**LNS2/PITP domain-containing protein (lpin-1), Caenorhabditis elegans**

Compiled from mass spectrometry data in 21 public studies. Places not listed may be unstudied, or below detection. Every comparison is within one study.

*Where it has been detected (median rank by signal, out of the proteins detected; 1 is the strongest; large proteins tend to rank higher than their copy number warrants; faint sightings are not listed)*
whole organism: #1800 of 4100 (6 studies, 1300 to 2600)
young adult: #2200 of 5200 (2 studies, 1700 to 2600)
whole animal: #2200 of 5000 (3 studies, 2100 to 2600)
dauer larva: #2100 of 3100 (1 study)
whole body: #2800 of 5100 (5 studies, 1100 to 2900)

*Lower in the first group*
insoluble fraction of lysate from non-synchronized hsp-17 deletion Caenorhabditis elegans heated at 37 °C | added Hsp16.2 vs no added chaperone | 1.7-fold (n=4)
insoluble fraction of lysate from non-synchronized hsp-17 deletion Caenorhabditis elegans heated at 37 °C | added Sip1 vs no added chaperone | 1.8-fold (n=4)
whole 4-day-old adult Caenorhabditis elegans EG1285 unc-47p::GFP GABAergic reporter worms | 200 µg/mL silica nanoparticles vs water mock control | 1.6-fold (n=6)

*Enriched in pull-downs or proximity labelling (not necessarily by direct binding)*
antiserum co-immunoprecipitations from lysate of mixed-stage Caenorhabditis elegans worms | Sip1 pull-down vs pre-immune serum control, at 37 °C | 5.8-fold (n=3)
antiserum co-immunoprecipitations from lysate of mixed-stage Caenorhabditis elegans worms | Hsp16.2 pull-down vs pre-immune serum control, at 37 °C | 5.8-fold (n=3)
TurboID proximity-labelling pull-downs from adult Caenorhabditis elegans | TurboID::PRG-1 pull-down vs TurboID::PIE-1 3'UTR control | 4-fold (n=3)

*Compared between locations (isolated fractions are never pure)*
Caenorhabditis elegans | gonad vs intestine, single-worm tissue | 6.4-fold lower (n=6)

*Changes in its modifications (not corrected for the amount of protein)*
S238 phosphorylation (Q9XXT5): L1 larvae of Caenorhabditis elegans | daf-15 knockdown vs control | 1.6-fold higher (n=10)